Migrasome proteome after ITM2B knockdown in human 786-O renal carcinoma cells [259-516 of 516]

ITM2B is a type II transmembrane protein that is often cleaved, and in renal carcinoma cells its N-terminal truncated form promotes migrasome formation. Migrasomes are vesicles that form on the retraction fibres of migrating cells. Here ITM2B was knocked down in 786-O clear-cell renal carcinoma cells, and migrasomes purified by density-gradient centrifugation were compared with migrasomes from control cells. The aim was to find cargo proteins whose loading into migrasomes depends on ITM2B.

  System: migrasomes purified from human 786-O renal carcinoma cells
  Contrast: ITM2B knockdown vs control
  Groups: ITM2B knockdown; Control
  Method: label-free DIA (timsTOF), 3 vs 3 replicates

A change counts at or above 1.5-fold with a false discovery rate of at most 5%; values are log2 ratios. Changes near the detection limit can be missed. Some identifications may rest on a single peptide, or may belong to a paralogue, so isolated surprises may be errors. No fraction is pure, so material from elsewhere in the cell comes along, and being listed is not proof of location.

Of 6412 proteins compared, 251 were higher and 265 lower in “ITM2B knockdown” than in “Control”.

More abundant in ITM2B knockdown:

| gene | log2 ratio | replicates agreeing | q |
| --- | --- | --- | --- |
| ATRX | +0.7 | 3/3 | 0.0004 |
| COA3 | +0.7 | 3/3 | 0.002 |
| MFN1 | +0.7 | 3/3 | 0.0004 |
| TOP1 | +0.7 | 3/3 | 4e-05 |
| LDAF1 | +0.7 | 3/3 | 0.008 |
| ATP13A2 | +0.7 | 3/3 | 0.002 |
| PEX11A | +0.7 | 3/3 | 0.002 |
| DDX27 | +0.7 | 3/3 | 0.0001 |
| GUK1 | +0.7 | 3/3 | 0.0002 |
| SERPINI1 | +0.7 | 2/2 | 0.02 |
| STARD3NL | +0.7 | 3/3 | 5e-05 |
| SYNJ2BP | +0.7 | 3/3 | 6e-05 |
| BAZ1B | +0.7 | 3/3 | 2e-05 |
| HEMK1 | +0.7 | 3/3 | 0.0004 |
| IL1R2 | +0.7 | 3/3 | 5e-05 |
| ANK3 | +0.7 | 3/3 | 0.0006 |
| CXCL8 | +0.7 | 3/3 | 0.03 |
| RGS17 | +0.7 | 3/3 | 0.0003 |
| H2BC17/H2BC18/H2BC9 | +0.7 | 3/3 | 5e-05 |
| SUPT16H | +0.7 | 3/3 | 3e-05 |
| REEP3 | +0.7 | 3/3 | 0.0009 |
| PPP1R10 | +0.7 | 3/3 | 0.008 |
| DDX49 | +0.7 | 3/3 | 0.0001 |
| PEX6 | +0.7 | 3/3 | 0.0004 |
| UBTF | +0.7 | 3/3 | 9e-05 |
| SLC35G2 | +0.7 | 3/3 | 0.002 |
| MYLK | +0.7 | 3/3 | 0.002 |
| BORCS5 | +0.7 | 3/3 | 0.002 |
| NOP16 | +0.7 | 3/3 | 0.02 |
| RRS1 | +0.7 | 3/3 | 0.002 |
| MPHOSPH10 | +0.7 | 3/3 | 0.0009 |
| ITGB8 | +0.7 | 3/3 | 0.0001 |
| KIAA0513 | +0.7 | 3/3 | 0.01 |
| DGKD | +0.7 | 3/3 | 0.001 |
| SNAP25 | +0.7 | 3/3 | 8e-05 |
| PTPN9 | +0.7 | 3/3 | 0.006 |
| FBL | +0.7 | 3/3 | 2e-05 |
| SREK1IP1 | +0.7 | 3/3 | 0.0002 |
| PTS | +0.7 | 3/3 | 0.01 |
| SLC25A14/SLC25A30 | +0.7 | 3/3 | 0.002 |
| POR | +0.7 | 3/3 | 2e-05 |
| ATAD5 | +0.7 | 3/3 | 0.03 |
| OPHN1 | +0.7 | 3/3 | 0.003 |
| BRD3 | +0.7 | 3/3 | 0.005 |
| MPC2 | +0.7 | 3/3 | 4e-05 |
| LPGAT1 | +0.7 | 3/3 | 0.008 |
| PLEKHO1 | +0.7 | 3/3 | 0.004 |
| GRWD1 | +0.7 | 3/3 | 0.0008 |
| AUH | +0.7 | 3/3 | 0.006 |
| PMM1 | +0.7 | 3/3 | 0.008 |
| MTX1 | +0.6 | 3/3 | 0.0001 |
| MED15 | +0.6 | 3/3 | 0.002 |
| BCAP29 | +0.6 | 3/3 | 4e-05 |
| ELOB | +0.6 | 3/3 | 3e-05 |
| ADAMTS15 | +0.6 | 3/3 | 0.02 |
| STXBP4 | +0.6 | 3/3 | 0.001 |
| DEK | +0.6 | 3/3 | 0.0004 |
| ARMCX3 | +0.6 | 3/3 | 0.01 |
| TREX1 | +0.6 | 3/3 | 0.004 |
| LGMN | +0.6 | 3/3 | 0.0001 |
| AKAP17A | +0.6 | 3/3 | 0.0008 |
| TRABD | +0.6 | 3/3 | 0.0001 |
| HMGA1 | +0.6 | 3/3 | 0.03 |
| LRWD1 | +0.6 | 3/3 | 0.0001 |
| TMCC3 | +0.6 | 3/3 | 0.007 |
| GAREM1 | +0.6 | 3/3 | 0.009 |
| ZYG11B | +0.6 | 3/3 | 0.0009 |
| SSRP1 | +0.6 | 3/3 | 4e-05 |
| ARHGAP28 | +0.6 | 3/3 | 0.002 |
| JAK2 | +0.6 | 3/3 | 0.001 |
| HIP1 | +0.6 | 3/3 | 6e-05 |
| IL27RA | +0.6 | 3/3 | 0.003 |
| SENP2 | +0.6 | 3/3 | 0.01 |
| TBC1D7 | +0.6 | 3/3 | 0.005 |
| TNFRSF10A | +0.6 | 3/3 | 0.0003 |
| RPL7L1 | +0.6 | 3/3 | 0.0004 |
| ABHD6 | +0.6 | 3/3 | 0.0002 |
| COX20 | +0.6 | 3/3 | 0.0001 |
| MCAT | +0.6 | 3/3 | 0.0004 |
| ZCCHC17 | +0.6 | 3/3 | 0.006 |
| PIK3CG | +0.6 | 3/3 | 0.03 |
| POLR2J | +0.6 | 3/3 | 0.001 |
| PPP1R9B | +0.6 | 3/3 | 0.0001 |
| MKNK1 | +0.6 | 3/3 | 0.0009 |
| COQ10B | +0.6 | 3/3 | 0.006 |
| CTTN | +0.6 | 3/3 | 8e-05 |
| SCARB1 | +0.6 | 3/3 | 0.001 |
| FAM118A | +0.6 | 3/3 | 0.004 |
| STX18 | +0.6 | 3/3 | 0.009 |
| ADAMTS12 | +0.6 | 3/3 | 0.005 |
| BOK | +0.6 | 3/3 | 0.001 |
| SPPL3 | +0.6 | 3/3 | 0.02 |
| ATP6V1F | +0.6 | 3/3 | 0.0002 |
| INPP5A | +0.6 | 3/3 | 0.0002 |
| TMEM63B | +0.6 | 3/3 | 0.0001 |
| HMGN4 | +0.6 | 3/3 | 0.02 |
| SGTB | +0.6 | 3/3 | 0.03 |
| RMC1 | +0.6 | 3/3 | 0.0002 |
| MOB3A | +0.6 | 3/3 | 4e-05 |
| MRPS21 | +0.6 | 3/3 | 0.0006 |
| CEP63 | +0.6 | 3/3 | 0.008 |
| NOS1AP | +0.6 | 3/3 | 0.03 |
| NUP43 | +0.6 | 3/3 | 0.01 |
| ITPKC | +0.6 | 3/3 | 0.01 |
| UBXN4 | +0.6 | 3/3 | 0.01 |
| MFN2 | +0.6 | 3/3 | 0.004 |
| PRPF39 | +0.6 | 3/3 | 0.0004 |
| SCAMP1 | +0.6 | 3/3 | 0.0002 |
| CDK7 | +0.6 | 3/3 | 0.03 |
| GNG5 | +0.6 | 3/3 | 5e-05 |
| PEX3 | +0.6 | 3/3 | 4e-05 |
| ECI2 | +0.6 | 3/3 | 0.0001 |
| RAD51D | +0.6 | 3/3 | 4e-05 |
| NEU3 | +0.6 | 3/3 | 0.0008 |
| CDKAL1 | +0.6 | 3/3 | 0.0002 |
| HMG20A | +0.6 | 3/3 | 0.006 |
| ZBTB8A | +0.6 | 3/3 | 0.0001 |
| NRBP2 | +0.6 | 3/3 | 0.04 |
| ITPRIPL2 | +0.6 | 3/3 | 0.001 |
| CENPK | +0.6 | 3/3 | 0.002 |
| WNT7B | +0.6 | 3/3 | 0.02 |
| KRR1 | +0.6 | 3/3 | 0.02 |

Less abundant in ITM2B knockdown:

| gene | log2 ratio | replicates agreeing | q |
| --- | --- | --- | --- |
| TIGAR | -0.8 | 3/3 | 0.003 |
| NLE1 | -0.8 | 3/3 | 0.002 |
| MT1E | -0.8 | 3/3 | 0.0001 |
| RNF149 | -0.8 | 3/3 | 0.01 |
| SGPP1 | -0.8 | 3/3 | 0.001 |
| SLC67A1 | -0.8 | 3/3 | 0.002 |
| TSPO | -0.8 | 3/3 | 0.0004 |
| MMP2 | -0.8 | 2/2 | 0.02 |
| GNPDA2 | -0.8 | 3/3 | 0.0002 |
| NDUFS4 | -0.8 | 3/3 | 6e-05 |
| HIF1AN | -0.8 | 3/3 | 0.02 |
| NPHP3 | -0.8 | 3/3 | 0.02 |
| CSTB | -0.8 | 3/3 | 4e-05 |
| CCND1 | -0.8 | 3/3 | 0.002 |
| MIGA2 | -0.8 | 3/3 | 0.002 |
| DDAH2 | -0.8 | 3/3 | 0.001 |
| TPRA1 | -0.8 | 3/3 | 0.0004 |
| COPS8 | -0.8 | 3/3 | 0.007 |
| DIABLO | -0.8 | 3/3 | 2e-05 |
| NARS1 | -0.7 | 3/3 | 3e-05 |
| DERL1 | -0.7 | 3/3 | 0.02 |
| ABCB6 | -0.7 | 3/3 | 0.0002 |
| FUT11 | -0.7 | 3/3 | 0.0003 |
| ARHGDIB | -0.7 | 3/3 | 0.0001 |
| TSEN15 | -0.7 | 3/3 | 0.002 |
| SLC16A3 | -0.7 | 3/3 | 2e-05 |
| APIP | -0.7 | 3/3 | 0.009 |
| SAMD4A | -0.7 | 2/2 | 0.03 |
| EMC4 | -0.7 | 3/3 | 0.0001 |
| TOR2A | -0.7 | 3/3 | 0.03 |
| PSMD4 | -0.7 | 3/3 | 5e-05 |
| GCNT1 | -0.7 | 3/3 | 0.0007 |
| ST3GAL1 | -0.7 | 3/3 | 0.001 |
| TUFT1 | -0.7 | 2/2 | 0.02 |
| SLC25A35 | -0.7 | 3/3 | 0.01 |
| PURB | -0.7 | 3/3 | 0.002 |
| ZDHHC20 | -0.7 | 3/3 | 0.002 |
| LCMT2 | -0.7 | 3/3 | 0.008 |
| LFNG | -0.7 | 3/3 | 0.01 |
| UBAP2L | -0.7 | 3/3 | 0.0006 |
| PAQR4 | -0.7 | 3/3 | 0.001 |
| RCE1 | -0.7 | 3/3 | 0.001 |
| AMIGO2 | -0.7 | 3/3 | 0.004 |
| TLE3 | -0.7 | 3/3 | 0.03 |
| GLRX2 | -0.7 | 3/3 | 0.004 |
| SLC4A10 | -0.7 | 2/2 | 0.01 |
| NSUN4 | -0.7 | 3/3 | 0.0008 |
| CLDND1 | -0.7 | 3/3 | 0.0004 |
| F10 | -0.7 | 3/3 | 0.005 |
| SYNPO | -0.7 | 3/3 | 0.003 |
| TBL1XR1 | -0.7 | 3/3 | 0.0001 |
| GPSM3 | -0.7 | 3/3 | 0.004 |
| SMDT1 | -0.7 | 3/3 | 0.004 |
| KPNA3 | -0.7 | 3/3 | 4e-05 |
| PKMYT1 | -0.7 | 3/3 | 0.02 |
| PFDN6 | -0.7 | 3/3 | 0.0001 |
| NQO2 | -0.7 | 3/3 | 0.0002 |
| LANCL1 | -0.7 | 3/3 | 0.0005 |
| EIF3F | -0.7 | 3/3 | 0.0007 |
| MRPL43 | -0.7 | 3/3 | 0.0003 |
| GPX8 | -0.7 | 3/3 | 6e-05 |
| EIF2AK3 | -0.7 | 3/3 | 0.003 |
| XYLT2 | -0.7 | 3/3 | 0.006 |
| CDC42SE2 | -0.7 | 3/3 | 0.0008 |
| RAB5C | -0.7 | 3/3 | 0.0003 |
| SLC31A1 | -0.7 | 3/3 | 0.0002 |
| NSFL1C | -0.7 | 3/3 | 0.0001 |
| TK1 | -0.7 | 3/3 | 4e-05 |
| SLC35B1 | -0.7 | 3/3 | 0.02 |
| PSMD9 | -0.6 | 3/3 | 3e-05 |
| GPR176 | -0.6 | 3/3 | 0.001 |
| AMER1 | -0.6 | 3/3 | 0.01 |
| TNFAIP8 | -0.6 | 3/3 | 0.0006 |
| VKORC1L1 | -0.6 | 3/3 | 5e-05 |
| FDFT1 | -0.6 | 3/3 | 0.0005 |
| SEC24D | -0.6 | 3/3 | 0.0008 |
| NACA | -0.6 | 3/3 | 2e-05 |
| NDUFS6 | -0.6 | 3/3 | 9e-05 |
| TXNDC15 | -0.6 | 3/3 | 0.004 |
| PFDN1 | -0.6 | 3/3 | 4e-05 |
| PGRMC1 | -0.6 | 3/3 | 5e-05 |
| COL7A1 | -0.6 | 3/3 | 2e-05 |
| RNH1 | -0.6 | 3/3 | 3e-05 |
| ETS1 | -0.6 | 3/3 | 0.02 |
| G3BP1 | -0.6 | 3/3 | 0.0003 |
| PANK2 | -0.6 | 2/2 | 0.03 |
| ENDOV | -0.6 | 3/3 | 0.006 |
| MVP | -0.6 | 3/3 | 3e-05 |
| EIF3K | -0.6 | 3/3 | 0.0001 |
| P3H3 | -0.6 | 3/3 | 0.0004 |
| WDR91 | -0.6 | 3/3 | 0.02 |
| C2orf69 | -0.6 | 2/2 | 0.01 |
| INHBA | -0.6 | 2/2 | 0.005 |
| CHTF8 | -0.6 | 3/3 | 0.02 |
| VPS29 | -0.6 | 3/3 | 0.0002 |
| PYCR3 | -0.6 | 3/3 | 0.0005 |
| MARCHF3 | -0.6 | 2/2 | 0.02 |
| HEMK2 | -0.6 | 3/3 | 0.01 |
| MT-CO2 | -0.6 | 3/3 | 9e-05 |
| FAU | -0.6 | 3/3 | 5e-05 |
| CDC42SE1 | -0.6 | 3/3 | 0.01 |
| RELN | -0.6 | 3/3 | 0.006 |
| SLC35C1 | -0.6 | 3/3 | 0.05 |
| ERLIN2 | -0.6 | 3/3 | 4e-05 |
| SLC7A7 | -0.6 | 3/3 | 0.007 |
| TOP3B | -0.6 | 3/3 | 0.03 |
| MRPS12 | -0.6 | 3/3 | 0.0002 |
| TOMM22 | -0.6 | 3/3 | 9e-05 |
| MT-ND2 | -0.6 | 3/3 | 0.007 |
| TSPAN13 | -0.6 | 3/3 | 0.0003 |
| NUFIP2 | -0.6 | 3/3 | 0.003 |
| THBS1 | -0.6 | 3/3 | 2e-05 |
| PSMB3 | -0.6 | 3/3 | 0.0003 |
| TUBA4A | -0.6 | 3/3 | 2e-05 |
| POFUT1 | -0.6 | 3/3 | 4e-05 |
| WDR82 | -0.6 | 3/3 | 0.002 |
| CBL | -0.6 | 3/3 | 0.01 |
| RPL37A | -0.6 | 3/3 | 0.01 |
| MIF | -0.6 | 3/3 | 0.0006 |
| TSC22D2 | -0.6 | 3/3 | 0.003 |
| PLSCR1 | -0.6 | 3/3 | 0.0002 |
| PEX11B | -0.6 | 3/3 | 9e-05 |
| MPZL1 | -0.6 | 3/3 | 0.001 |
| MRGBP | -0.6 | 2/2 | 0.03 |
| LEPROT | -0.6 | 3/3 | 0.004 |
| IFIT2 | -0.6 | 3/3 | 0.001 |
| BAX | -0.6 | 3/3 | 0.005 |
| CCN2 | -0.6 | 3/3 | 0.001 |
| NBL1 | -0.6 | 3/3 | 0.03 |
| GNB2 | -0.6 | 3/3 | 8e-05 |
| GSTZ1 | -0.6 | 3/3 | 0.002 |
| QRICH1 | -0.6 | 3/3 | 0.009 |
| SDC1 | -0.6 | 3/3 | 0.0004 |
| PFDN5 | -0.6 | 3/3 | 0.0002 |
| FXYD2 | -0.6 | 3/3 | 0.001 |
| MAP3K20 | -0.6 | 3/3 | 0.001 |